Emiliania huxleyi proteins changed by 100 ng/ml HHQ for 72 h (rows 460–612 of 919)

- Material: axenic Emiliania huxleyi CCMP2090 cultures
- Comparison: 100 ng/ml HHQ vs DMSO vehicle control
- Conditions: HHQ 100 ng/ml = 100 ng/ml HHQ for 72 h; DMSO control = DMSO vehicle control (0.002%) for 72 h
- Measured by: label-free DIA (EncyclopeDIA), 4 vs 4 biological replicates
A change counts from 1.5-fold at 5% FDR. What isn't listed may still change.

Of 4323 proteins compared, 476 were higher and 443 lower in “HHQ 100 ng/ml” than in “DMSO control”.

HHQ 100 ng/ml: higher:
gene	protein name	fold change	same direction in
EMIHUDRAFT_444344	Uncharacterized protein	2.2x	4/4
EMIHUDRAFT_434899	Uncharacterized protein	2.2x	4/4
EMIHUDRAFT_437926	Isobutyryl-CoA dehydrogenase, mitochondrial	2.2x	4/4
EMIHUDRAFT_116797	Putative NifU/IscU	2.2x	4/4
EMIHUDRAFT_114102	Uncharacterized protein	2.2x	4/4
EMIHUDRAFT_449116	Nucleotide exchange factor Fes1 domain-containing protein	2.2x	4/4
EMIHUDRAFT_464692	Peptidase C1A papain C-terminal domain-containing protein	2.2x	4/4
EMIHUDRAFT_448328	HECT-type E3 ubiquitin transferase	2.2x	4/4
EMIHUDRAFT_433885	Uncharacterized protein	2.2x	4/4
EMIHUDRAFT_65119	N-acetylneuraminate epimerase	2.2x	4/4
EMIHUDRAFT_456273	Uncharacterized protein	2.2x	4/4
EMIHUDRAFT_69517	ATP-dependent metalloprotease FtsH	2.2x	4/4
EMIHUDRAFT_58819	RNA-binding protein	2.2x	4/4
EMIHUDRAFT_468203	SMP-LTD domain-containing protein	2.2x	4/4
EMIHUDRAFT_443792	Prostaglandin E synthase 2	2.2x	4/4
EMIHUDRAFT_120839	4-hydroxyphenylpyruvate dioxygenase	2.1x	4/4
EMIHUDRAFT_448189	Ubiquitin-like domain-containing protein	2.1x	4/4
EMIHUDRAFT_462459	3-oxoacyl-reductase	2.1x	4/4
EHUX00137_LOCUS44745	riboflavin kinase	2.1x	4/4
EMIHUDRAFT_435400	acetyl-CoA C-acyltransferase	2.1x	4/4
EMIHUDRAFT_441908	Endoplasmic reticulum resident protein 29 C-terminal domain-containing protein	2.1x	4/4
EMIHUDRAFT_440801	Cytochrome b561 domain-containing protein	2.1x	4/4
EMIHUDRAFT_442172	Cysteine synthase	2.1x	4/4
EMIHUDRAFT_444285	Alternative oxidase	2.1x	4/4
EMIHUDRAFT_416064	Uncharacterized protein	2.1x	4/4
EMIHUDRAFT_218087	Beta-lactamase-related domain-containing protein	2.1x	4/4
EMIHUDRAFT_444711	Uncharacterized protein	2.1x	4/4
EMIHUDRAFT_47629	HslU--HslV peptidase proteolytic subunit	2.1x	4/4
EMIHUDRAFT_451694	Armadillo repeat-containing domain-containing protein	2.1x	4/4
EMIHUDRAFT_438894	Putative serine protease	2.1x	4/4
EMIHUDRAFT_356657	Steroid 5-alpha reductase C-terminal domain-containing protein	2.1x	4/4
EMIHUDRAFT_47895	Uncharacterized protein	2.1x	4/4
EMIHUDRAFT_414472	Phosphomannomutase	2.1x	4/4
EMIHUDRAFT_366962	Cob(I)alamin adenosyltransferase	2.1x	4/4
EMIHUDRAFT_55864	Nudix hydrolase domain-containing protein	2x	4/4
EMIHUDRAFT_45068	Putative proline synthetase co-transcribed protein	2x	4/4
EMIHUDRAFT_438072	Fumarylacetoacetate hydrolase	2x	4/4
EMIHUDRAFT_353558	Long chain acyl-CoA synthetase	2x	4/4
EMIHUDRAFT_443869	Putative alcohol dehydrogenase	2x	4/4
EMIHUDRAFT_456910	Carboxylic ester hydrolase	2x	4/4
EMIHUDRAFT_218976	Uncharacterized protein	2x	4/4
EMIHUDRAFT_349539	Rad21/Rec8-like protein N-terminal domain-containing protein	2x	4/4
EMIHUDRAFT_213721	Sulfatase N-terminal domain-containing protein	2x	4/4
EMIHUDRAFT_222283	glutaminase	2x	4/4
EMIHUDRAFT_439634	Sulfotransferase domain-containing protein	2x	4/4
EMIHUDRAFT_432409	Uncharacterized protein	2x	4/4
Rab5a	Rab5a, rab family GTPase	2x	4/4
EMIHUDRAFT_111791	Pyrroline-5-carboxylate reductase catalytic N-terminal domain-containing protein	2x	4/4
EHUX00137_LOCUS1492	Uncharacterized protein	2x	4/4
EMIHUDRAFT_71084	Succinyl-CoA:3-ketoacid-coenzyme A transferase	2x	4/4
EMIHUDRAFT_416368	Putative short-chain dehydrogenase/reductase SDR	2x	4/4
16PFK1	Pyrophosphate-dependent fructose-1,6-bisphosphatase	2x	4/4
EMIHUDRAFT_426881	UTP--glucose-1-phosphate uridylyltransferase	1.9x	4/4
EMIHUDRAFT_365420	Protein kinase domain-containing protein	1.9x	4/4
EMIHUDRAFT_433441	Alpha-galactosidase	1.9x	4/4
EMIHUDRAFT_429040	acetyl-CoA C-acetyltransferase	1.9x	4/4
EMIHUDRAFT_247369	Uncharacterized protein	1.9x	4/4
EMIHUDRAFT_451817	Uncharacterized protein	1.9x	4/4
EMIHUDRAFT_451903	Ketoreductase domain-containing protein	1.9x	4/4
EMIHUDRAFT_352039	Uncharacterized protein	1.9x	4/4
EMIHUDRAFT_442957	Heme peroxidase	1.9x	4/4
EMIHUDRAFT_99767	Uncharacterized protein	1.9x	4/4
EMIHUDRAFT_204549	TOG domain-containing protein	1.9x	4/4
EMIHUDRAFT_463010	Peptidase family M48	1.9x	4/4
EMIHUDRAFT_210547	Thioredoxin domain-containing protein	1.9x	4/4
EMIHUDRAFT_109098	Uncharacterized protein	1.9x	4/4
EMIHUDRAFT_462994	BRCT domain-containing protein	1.9x	4/4
EMIHUDRAFT_454319	Glucokinase	1.9x	4/4
EMIHUDRAFT_236544	HTH La-type RNA-binding domain-containing protein	1.9x	4/4
EMIHUDRAFT_431854	Uncharacterized protein	1.9x	4/4
EMIHUDRAFT_438455	fumarate hydratase	1.9x	4/4
VPS32	Vacuolar protein sorting protein 32	1.9x	4/4
EMIHUDRAFT_468049	Carnitine O-acyltransferase	1.9x	4/4
EMIHUDRAFT_466723	Plastocyanin-like domain-containing protein	1.9x	4/4
EMIHUDRAFT_450776	Uncharacterized protein	1.9x	4/4
EMIHUDRAFT_457294	RNA helicase	1.9x	4/4

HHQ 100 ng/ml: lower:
symbol	protein name	fold change	same direction in
EMIHUDRAFT_423866	Uncharacterized protein	1.9x	4/4
EMIHUDRAFT_230385	UDP-galactose transporter	1.9x	4/4
EMIHUDRAFT_466958	FHA domain-containing protein	1.9x	4/4
EMIHUDRAFT_450290	Leucine-rich repeat-containing N-terminal plant-type domain-containing protein	1.9x	4/4
EMIHUDRAFT_351316	Uncharacterized protein	1.9x	4/4
EMIHUDRAFT_237489	SSD domain-containing protein	1.9x	4/4
EMIHUDRAFT_439740	H(+)-exporting diphosphatase	1.9x	4/4
EMIHUDRAFT_118329	Uncharacterized protein	1.9x	4/4
EMIHUDRAFT_456203	beta-glucosidase	1.9x	4/4
PGK1	Phosphoglycerate kinase	1.9x	4/4
EMIHUDRAFT_456674	Zeaxanthin epoxidase	1.9x	4/4
EMIHUDRAFT_437447	Uncharacterized protein	1.9x	4/4
EMIHUDRAFT_414417	N-acetyltransferase domain-containing protein	1.9x	4/4
EMIHUDRAFT_215799	Uncharacterized protein	1.9x	4/4
EMIHUDRAFT_452817	Uncharacterized protein	1.9x	4/4
EMIHUDRAFT_106820	Alpha-tubulin	1.9x	4/4
EMIHUDRAFT_362722	Ribosomal protein L37a	1.9x	4/4
A0A0D3IRM8	60S ribosomal protein L38	1.9x	4/4
EMIHUDRAFT_442529	60S ribosomal protein L36	1.9x	4/4
EMIHUDRAFT_438676	C2 domain-containing protein	1.9x	4/4
EMIHUDRAFT_467493	Methionine synthase reductase	1.8x	4/4
EMIHUDRAFT_210259	Uncharacterized protein	1.8x	4/4
EMIHUDRAFT_467752	ABC1 atypical kinase-like domain-containing protein	1.8x	4/4
Lhcf53	Light harvesting protein	1.8x	4/4
EMIHUDRAFT_454249	Uncharacterized protein	1.8x	4/4
EMIHUDRAFT_250443	CBS domain-containing protein	1.8x	4/4
EMIHUDRAFT_238644	TraB family protein	1.8x	4/4
EMIHUDRAFT_454930	UTP-monosaccharide-1-phosphate uridylyltransferase	1.8x	4/4
EMIHUDRAFT_469914	Uncharacterized protein	1.8x	4/4
PGM_PMM	phosphoglucomutase (alpha-D-glucose-1,6-bisphosphate-dependent)	1.8x	4/4
EMIHUDRAFT_469783	Bicarbonate transporter-like transmembrane domain-containing protein	1.8x	4/4
EMIHUDRAFT_462433	Uncharacterized protein	1.8x	4/4
EMIHUDRAFT_369674	Elongation of fatty acids protein	1.8x	4/4
EMIHUDRAFT_449552	Helicase ATP-binding domain-containing protein	1.8x	4/4
EMIHUDRAFT_226543	Uncharacterized protein	1.8x	4/4
EMIHUDRAFT_433098	Elongation of fatty acids protein	1.8x	4/4
EMIHUDRAFT_434191	Uncharacterized protein	1.8x	4/4
EMIHUDRAFT_442513	Delta(24)-sterol reductase	1.8x	4/4
NCKX2	Na+/Ca2+-K+ exchanger	1.8x	4/4
EMIHUDRAFT_444553	FAD-binding domain-containing protein	1.8x	4/4
EMIHUDRAFT_457120	Zeaxanthin epoxidase	1.8x	4/4
EMIHUDRAFT_253626	Uncharacterized protein	1.8x	4/4
EMIHUDRAFT_434327	Rieske domain-containing protein	1.8x	4/4
EMIHUDRAFT_444084	Fatty acid desaturase domain-containing protein	1.8x	4/4
EMIHUDRAFT_216564	Light harvesting protein	1.8x	4/4
EMIHUDRAFT_117742	ABC transporter domain-containing protein	1.8x	4/4
EMIHUDRAFT_237289	Uncharacterized protein	1.8x	4/4
EMIHUDRAFT_469383	dolichyl-diphosphooligosaccharide--protein glycotransferase	1.8x	4/4
EMIHUDRAFT_70587	60S ribosomal protein L3	1.8x	4/4
EHUX00137_LOCUS16583	Histone H2A	1.8x	4/4
EMIHUDRAFT_223278	Ribosomal protein S8	1.8x	4/4
EMIHUDRAFT_225493	Adenylate kinase isoenzyme 6 homolog	1.8x	4/4
EMIHUDRAFT_427005	CCR4-NOT transcription complex subunit 3	1.8x	4/4
EMIHUDRAFT_119762	UBA domain-containing protein	1.8x	4/4
EMIHUDRAFT_463325	USP domain-containing protein	1.8x	4/4
EMIHUDRAFT_210535	Signal recognition particle 9 kDa protein	1.8x	4/4
EMIHUDRAFT_465024	Uncharacterized protein	1.8x	4/4
EMIHUDRAFT_456611	Histone deacetylase complex subunit SAP30 Sin3 binding domain-containing protein	1.8x	4/4
EMIHUDRAFT_363806	Thioredoxin domain-containing protein	1.7x	4/4
EMIHUDRAFT_461196	Histone deacetylase interacting domain-containing protein	1.7x	4/4
EMIHUDRAFT_104160	Uncharacterized protein	1.7x	4/4
EMIHUDRAFT_224172	Uncharacterized protein	1.7x	4/4
EMIHUDRAFT_463382	Pre-mRNA-splicing factor 38	1.7x	4/4
EMIHUDRAFT_66090	Pre-mRNA-splicing factor SYF2	1.7x	4/4
EMIHUDRAFT_453643	Uncharacterized protein	1.7x	4/4
EMIHUDRAFT_457715	Chromo domain-containing protein	1.7x	4/4
EMIHUDRAFT_464011	non-specific serine/threonine protein kinase	1.7x	4/4
EMIHUDRAFT_466797	Uncharacterized protein	1.7x	4/4
EMIHUDRAFT_252747	WH2 domain-containing protein	1.7x	4/4
EMIHUDRAFT_466422	Uncharacterized protein	1.7x	4/4
EMIHUDRAFT_444341	Uncharacterized protein	1.7x	4/4
EMIHUDRAFT_413744	Ribosomal protein	1.7x	4/4
EMIHUDRAFT_53510	aspartate carbamoyltransferase	1.7x	4/4
EMIHUDRAFT_73141	Uncharacterized protein	1.7x	4/4
EMIHUDRAFT_64403	Obg-like ATPase 1	1.7x	4/4
EMIHUDRAFT_232341	Uncharacterized protein	1.7x	4/4
EMIHUDRAFT_443238	Alkyl hydroperoxide reductase subunit C/ Thiol specific antioxidant domain-containing protein	1.7x	4/4